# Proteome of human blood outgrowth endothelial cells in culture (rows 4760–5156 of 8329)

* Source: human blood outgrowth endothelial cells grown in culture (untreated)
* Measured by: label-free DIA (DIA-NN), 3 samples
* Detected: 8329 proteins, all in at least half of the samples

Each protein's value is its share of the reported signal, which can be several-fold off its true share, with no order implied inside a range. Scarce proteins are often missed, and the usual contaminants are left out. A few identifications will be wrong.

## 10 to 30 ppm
ABCB6; ADARB1; ADPRH; AGAP3; ALAS1; ALKBH4; ALKBH5; ANAPC1; ANKHD1; ANKRD52; AP3M2; AP5M1; APH1A; ARHGAP10; ARLN; ARSK; ART4; ASRGL1; ATF6; ATG16L1.
ATG9A; ATP11A; ATPAF2; B3GNT2; B4GAT1; BAG4; BBX; BMP1; BRI3BP; BSCL2; BTD; C15orf40; C17orf75; C19orf47; C2orf76; C3; C6orf120; CANT1; CASP8; CCDC127.
CD320; CDC40; CENPV; CEP112; CEP170B; CERS5; CHD3; CHKB; CHM; CLEC16A; CLEC2B; COG8; COIL; CRADD; CRLF3; CRNKL1; CRYBG1; CTU2; CWC15; CXorf38.
CYBRD1; CYHR1; DERL2; DHODH; DHRS7B; DIDO1; DNAJC17; DNTTIP2; DPY19L3; DUS3L; DYM; DYNLL2; EIPR1; ELAPOR2; EPHB1; ERAL1; EXOSC2; FAM177A1; FAM234A; FASTKD5.
FAT4; FBXO44; FCHO2; FSD1; FTSJ1; GALM; GALNT4; GATAD2B; GEMIN4; GFER; GFOD2; GGA2; GPX3; GSTZ1; HIF1AN; HSF1; HTATSF1; IDS; IMPACT; INPP5F.
INTS8; INTS9; IPO13; ISY1; ITPR1; JAG1; JUN; KDELR1; KIAA1143; KIAA1191; KIFAP3; KIN; KIRREL1; KXD1; LEO1; LHFPL2; LIG3; LIMD2; LLGL1; LPIN1.
MAP3K11; MAPKAPK2; MB21D2; MCCC1; MCL1; MCM3AP; MCOLN1; MCUB; MDN1; MED17; MED23; MED24; MED29; MED30; MEGF8; METTL3; METTL9; MEX3D; MFSD5; MID1.
MMAB; MME; MORC2; MORC3; MPDZ; MSH3; MTFR1L; NADK2; NAT1; NCOA7; NEDD9; NFIC; NFYC; NIF3L1; NIP7; NIPBL; NR2F2; NSUN4; NT5C3A; OGFOD1.
OLFML3; PALS1; PARP14; PCTP; PDRG1; PEAK1; PEX13; PHKB; PIK3R1; PKHD1L1; PLA2G4A; PLEKHA1; PLEKHG2; PLEKHM2; PLIN2; PLXNA3; POLR1F; POLR2J; POM121C/POM121; PPAT.
PPP2R5B; PREX2; PRKCD; PRORP; PSMG3; PSMG4; PTPRG; RAB22A; RAB3C; RABEPK; RABGEF1; RAF1; RAI1; RANBP10; RASSF2; RBBP6; RBM19; RBM33; RBM7; RBPMS.
RCC1L; RCE1; RFC5; RFLNB; RIN2; RIN3; RIOX1; RNASET2; RNF123; ROBO1; RPAP1; RPF1; RPL22L1; RPRD2; RSPRY1; RUSF1; SBF1; SCAF1; SCAF4; SCRN2.
SCRN3; SDHAF2; SDHD; SERINC3; SERPING1; SESTD1; SH2B1; SH3TC1; SHKBP1; SLC15A4; SLC1A4; SLC25A52/SLC25A51; SLC27A3; SLC30A9; SLC7A5; SMARCA1; SNUPN; SNX33; SNX7; SRCAP.
SS18; STAG2; STEAP3; STK17A; STK38L; STK4; STX18; STX2; STXBP5; SUGP2; SYNJ1; TANGO2; TANK; TARBP2; TARS2; TBC1D10A; TBCK; TCTN3; TEP1; TERF2IP.
TFDP1; TGFB2; THOC3; TIMP2; TIMP3; TJAP1; TMCC3; TMEM102; TMEM128; TMEM50A; TMEM63A; TMEM70; TMLHE; TMOD2; TMPO; TNFAIP8L3; TNIK; TRABD; TRAF2; TRAPPC11.
TRAPPC12; TRAPPC2/TRAPPC2B; TRIM24; TRIM32; TRIM56; TRIM65; TRMT1L; TRMT2A; TRUB1; TSC22D1; TSC22D2; TTC14; TTC19; TTC27; TTC4; TUBGCP3; TXNL4A; TYK2; UBR1; USP19.
USP32; UTP6; VASH1; VPS37C; VPS52; VWA8; WDFY3; WDR13; WDR74; WDR91; WRNIP1; YIPF6; ZC3H11A; ZC3H18; ZC3H4; ZMAT2.

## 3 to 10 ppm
AGTPBP1; AK6; ANKRD13A; ATAT1; BMP6; BOLA1; CENPE; CHUK; DVL2; DYRK1A; EFCAB14; EFR3A; ELP5; F8A1; FCF1; FOXRED1; GDPD5; GFM2; HGSNAT; HMBS; INSR; KLHDC8B; KRIT1; L3MBTL3; LAGE3; LIMK2; LPCAT4; LYVE1.
MEAF6; MED1; MED18; MIF4GD; MLIP; MRFAP1; MRPL32; MRPL33; MRPS21; MSRB2; MTIF2; MTPAP; MVK; NAA16; NAP1L5; NFAT5; NGDN; NLE1; P4HTM; PATL1; PCMTD1; PI4KB; PLCD3; POP7; PTGR3; RFC2; RGCC; RGS10.
RNF167; SAMD4A; SIRPB1/SIRPA; SLC26A2; SLC39A14; SMAP2; SMG5; STON1; STX16; TBC1D20; TLE3; TMEM132A; TSKU; UBIAD1; UBL7; UHRF1; UNC119B; UNC13B; WDR3; WDR4; XIAP; XPC; ZCCHC17; ZFAND2B; ZMYM4.